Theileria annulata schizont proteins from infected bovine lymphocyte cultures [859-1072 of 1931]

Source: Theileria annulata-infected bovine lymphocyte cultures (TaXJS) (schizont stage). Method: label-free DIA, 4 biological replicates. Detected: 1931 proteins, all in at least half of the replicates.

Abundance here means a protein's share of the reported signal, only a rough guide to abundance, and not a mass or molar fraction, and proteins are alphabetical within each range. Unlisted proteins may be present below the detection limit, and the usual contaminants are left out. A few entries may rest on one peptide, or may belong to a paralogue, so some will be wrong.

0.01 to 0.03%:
Merozoite-piroplasm surface antigen Tams1 (A0A0R9RQ94)
U6 snRNA-associated Sm-like protein LSm3 (LSM3)
Ribosome biogenesis protein (BMS1 homologue), putative (TA02490)
CW-type domain-containing protein (TA02495)
Serine aminopeptidase S33 domain-containing protein (TA02875)
fumarate hydratase (TA03430)
Tubulin gamma chain (TA03470)
Prenyl transferase, putative (TA03505)
OB domain-containing protein (TA03665)
NAD(+) kinase (TA04160)
SfiI-subtelomeric related protein family member, putative (TA04490)
Phosphatidylinositol-4-phosphate (PIP) 5-kinase, putative (TA04500)
Proteasome subunit beta (TA04595)
Thioredoxin reductase, putative (TA04645)
E3 ubiquitin-protein ligase CHFR (TA04665)
Adenylyl-cyclase-associated protein, putative (TA05500)
Vacuolar protein sorting-associated protein 35 (TA05695)
Uncharacterized protein (TA06270)
Clathrin-adaptor (Medium) chain, putative (TA06310)
Uncharacterized protein (TA06395)
Small nuclear ribonucleoprotein Sm D1 (TA06565)
DNA repair (Rad51 homologue) protein, putative (TA07350)
Bystin (TA07400)
H/ACA ribonucleoprotein complex subunit (TA07975)
DNA-binding chaperone, putative (TA08255)
Serine/threonine protein phosphatase 2C, putative (TA08300)
Triosephosphate isomerase (TA08590)
Endonuclease (Xp-g/RAD2 homologue), putative (TA08900)
Serine/threonine kinase, putative (TA09820)
Microtubule-associated protein (YTM1 homologue), putative (TA09855)
Vacuolar protein sorting-associated protein 29 (TA09915)
Proteasome subunit, putative (TA10120)
Dcp1-like decapping family (TA10140)
Integral membrane protein (TA10505)
Uncharacterized protein (TA10530)
RNA-splicing ligase RtcB homolog (TA10620)
phenylalanine--tRNA ligase (TA11150)
DNA-damage inducible protein ddi1-like, putative (TA11510)
Cleavage and polyadenylation specificity factor subunit 2 (TA11620)
5-3 exoribonuclease 2, putative (TA11675)
1-phosphatidylinositol-4-phosphate 5-kinase or 1-phosphatidylinositol-5-phosphate 4-kinase, putative (TA11845)
SfiI-subtelomeric related protein family member (TA11940)
Syntaxin-like, putative (TA12025)
Membrane protein family member, putative (TA12045)
6-Cys domain-containing protein (TA12075)
Sco1/2-like protein, putative (TA12095)
Transmembrane protein (TA12215)
Glutaminyl-trna synthetase, putative (TA12530)
Ribosome biogenesis protein NOP53 (TA12660)
Cytochrome c oxidase subunit, putative (TA12915)
Integral membrane protein (TA13075)
RNA processing protein (Crooked neck family), putative (TA13380)
Guanylate-binding protein N-terminal domain-containing protein (TA13590)
Molecular chaperone, putative (TA13600)
Ubiquitin-like domain-containing protein (TA13880)
Casein kinase II subunit beta (TA13995)
Ubiquitin-like domain-containing protein (TA14060)
Splicing factor 3a subunit 2, putative (TA14280)
Mitotic checkpoint protein, BUB3 homologue, putative (TA14430)
C3H1-type domain-containing protein (TA14520)
PUM-HD domain-containing protein (TA14560)
Uncharacterized protein (TA14760)
VHS domain-containing protein (TA15160)
Subunit of proteaseome activator complex, putative (TA15430)
Uncharacterized protein (TA15590)
Formate/nitrate transporter, putative (TA15830)
SVSP1 (TA16025)
Apoptosis regulatory protein (Programmed cell death protein 2 (PCDC2) homologue), putative (TA16265)
Peptidyl-prolyl cis-trans isomerase (TA16335)
RNA polymerase II subunit B1 CTD phosphatase RPAP2 homolog (TA16415)
MtN3-like protein (TA16830)
arginine--tRNA ligase (TA16890)
Uncharacterized protein (TA17000)
Replication factor C subunit, putative (TA17080)
Guanine nucleotide-binding protein-like 3 N-terminal domain-containing protein (TA17255)
Polymorphic antigen, putative (TA17375)
Transcription initiation factor IIF, beta subunit, putative (TA17390)
Multiprotein bridging factor (Type 1), putative (TA17395)
Cullin, putative (TA17625)
RNA splicing factor, putative (TA17750)
Uncharacterized protein (TA17915)
Proteasome subunit alpha type (TA18320)
Cox15 homolog, putative (TA18480)
AAA+ ATPase domain-containing protein (TA18495)
Kinase (TA18720)
Calcyclin binding protein-like, putative (TA18740)
Transcriptional adaptor2-related protein, putative (TA19000)
SONA homologue, putative (TA19055)
Zinc finger protein, putative (TA19580)
CS domain-containing protein (TA19720)
Aspartyl/glutamyl-trna amido transferase, putative (TA19745)
Uncharacterized protein (TA19875)
Protein transport protein sec24-like, putative (TA20050)
WD domain, G-beta repeat (TA20335)
Transporter, putative (TA20885)
Uncharacterized protein (TA20990)
Protein transport protein sec24-like, putative (TA21015)
Rna-binding protein, putative (TA21175)
COG complex component COG2 C-terminal domain-containing protein (TA21410)
Uncharacterized protein (TA21440)
Prefoldin subunit (KE2 homologue), putative (TA21500)
Uncharacterized protein (TAT_000008300)
Protein phosphatase 2A regulatory subunit B, putative (TAT_000014400)
Rna-processing protein, putative (TAT_000014900)
Actin-related protein, putative (TAT_000024500)
ATP synthase gamma chain, mitochondrial, putative (TAT_000025200)
Glycerol-3-phosphate acyltransferase, putative (TAT_000026700)
ABC transporter, putative (TAT_000029600)
Serine protease (Zymogen-like), putative (TAT_000036100)
GLTSCR protein conserved domain-containing protein (TAT_000036300)
TB2/DP1, HVA22 family, putative (TAT_000037800)
phosphoenolpyruvate carboxykinase (ATP) (TAT_000050000)
Splicing factor, putative (TAT_000058800)
Trehalose-6-phosphate synthase (TAT_000059200)
Tash1-like protein, putative (TAT_000060300)
Uncharacterized protein (TAT_000061500)
Dynamin family, putative (TAT_000064600)
Adaptor protein, putative (TAT_000064800)
Rhoptry-associated protein, putative (TAT_000069200)
Ribonucleotide reductase R2 subunit or ribonucleoside-diphosphate reductase small chain, putative (TAT_000071700)
Mitochondrial import inner membrane translocase subunit (TAT_000079000)
C3H1-type domain-containing protein (TAT_000080500)
Brix domain containing protein, putative (TAT_000081900)
RNA binding protein, putative (TAT_000084900)
Ubiquinol-cytochrome C reductase complex, 14 kDa subunit homologue, putative (TAT_000085300)
Uncharacterized protein (TAT_000090400)
Uncharacterized protein (TAT_000090600)
Uncharacterized protein (TAT_000092500)
Uncharacterized protein (TAT_000093600)
RING-type E3 ubiquitin transferase (TAT_000101800)
Ribosome assembly factor mrt4 (TAT_000101900)
Porin, putative (TAT_000104100)
ADP-ribosylation factor (ARF) GTP-ase activating protein, putative (TAT_000110000)
Uncharacterized protein (TAT_000110900)
DEAD-box family helicase, putative (TAT_000112900)
Major Facilitator Superfamily, putative (TAT_000115900)
Glucosamine--fructose-6-phosphate aminotransferase, putative (TAT_000123800)
RNA binding protein (Nil per os homologue), putative (TAT_000124000)
Uncharacterized protein (TAT_000124100)
Uncharacterized protein (TAT_000129600)
PITH domain containing protein, putative (TAT_000135300)
Chromatin assembly protein, putative (TAT_000138400)
Phospholipid-transporting ATPase (TAT_000140200)
Uncharacterized protein (TAT_000141200)
asparagine--tRNA ligase (TAT_000142200)
Poly(A)-specific ribonuclease PARN (TAT_000149000)
Nucleolar protein, putative (TAT_000160300)
Sel1 repeat, putative (TAT_000162800)
Ubiquitin fusion degradation protein (UFD1 homologue), putative (TAT_000163700)
Centromere/microtubule binding protein, putative (TAT_000165600)
Uncharacterized protein (TAT_000167800)
Exonuclease, putative (TAT_000171000)
(SSF, Peter Pan) family member protein, putative (TAT_000172800)
Uncharacterized protein (TAT_000175000)
Uncharacterized protein (TAT_000185200)
ATP-dependent helicase, putative (TAT_000188300)
Uncharacterized protein (TAT_000195500)
Glutaredoxin-related protein, putative (TAT_000198200)
Vesicle-fusing ATPase (TAT_000200300)
Coatomer alpha subunit, putative (TAT_000201100)
TB2/DP1, HVA22 family, putative (TAT_000209900)
Nuclear transport factor 2, putative (TAT_000211300)
Histone RNA hairpin-binding protein RNA-binding domain containing protein, putative (TAT_000212100)
Theileria-specific sub-telomeric protein, SVSP family, putative (TAT_000215900)
Uncharacterized protein (TAT_000220300)
Transcription factor S-II (TFIIS), central domain containing protein, putative (TAT_000227400)
Uncharacterized protein (TAT_000231100)
STML2-like C-terminal extension domain-containing protein (TAT_000232800)
Snrnp splicing factor (U2AF), putative (TAT_000234200)
Sulfur metabolism negative regulator, putative (TAT_000236300)
Nop14-like family (TAT_000240800)
Eukaryotic initiation factor, putative (TAT_000241500)
Proteasome subunit alpha type (TAT_000243200)
Chromosome segregation (SMC) protein, putative (TAT_000245100)
Peptidyl-prolyl cis-trans isomerase (TAT_000248900)
Mitochondrial carrier, putative (TAT_000249800)
Uncharacterized protein (TAT_000253400)
Phospholipid-transporting ATPase (TAT_000261400)
60S ribosomal L34 protein, putative (TAT_000262400)
Cell divison cycle CDC48 homologue, putative or transitional endoplasmic reticulum ATPase, putative (TAT_000262600)
Glucose-6-phosphate/phosphate translocator, putative (TAT_000267100)
Centrin, putative (TAT_000270400)
Ribosome biogenesis protein BOP1 homolog (TAT_000271400)
Uncharacterized protein (TAT_000273100)
Cwf15/Cwc15 cell cycle control protein, putative (TAT_000273500)
Uncharacterized conserved protein (DUF2042), putative (TAT_000276900)
HECT domain-containing protein (TAT_000279500)
Rer1 family protein, putative (TAT_000279600)
TATA box binding protein associated factor (TAF) histone-like fold domain-containing protein (TAT_000281900)
Coatomer subunit zeta (TAT_000287900)
Malate:quinone oxidoreductase, putative (TAT_000288000)
signal peptidase I (TAT_000291700)
Bacterial surface antigen (D15) domain-containing protein (TAT_000292000)
WD domain, G-beta repeat, putative (TAT_000304400)
U5 snRNP-specific subunit, putative (TAT_000310300)
Uncharacterized protein (TAT_000311100)
WD domain, G-beta repeat, putative (TAT_000320800)
NLE (NUC135) domain/WD domain, G-beta repeat, putative (TAT_000322900)
Uncharacterized protein (TAT_000328600)
Zinc-finger of C2H2 type/Zinc-finger double-stranded RNA-binding, putative (TAT_000332600)
SfiI-subtelomeric related protein family member (TAT_000336500)
Galactose oxidase, central domain/Kelch motif containing protein, putative (TAT_000346200)
Uncharacterized protein (TAT_000350000)
Small GTPase (Rab family member), putative (TAT_000350600)
Mitochondrial carrier protein, putative (TAT_000352000)
Uncharacterized protein (TAT_000355800)
Serine/threonine protein kinase, putative (TAT_000356700)
Uncharacterized protein (TAT_000358100)
Uncharacterized protein (TAT_000359700)
V-type proton ATPase subunit a (TAT_000364900)
Uncharacterized protein (TAT_000369500)
Cell-cycle-related serine/threonine protein kinase, CDK homologue, putative (TAT_000371100)
SfiI-subtelomeric related protein family member, putative (TAT_000373800)
Rad51/recA bacterial DNA recombination protein/KaiC/Uncharacterized P-loop hydrolase UPF0079, putative (TAV_000339200)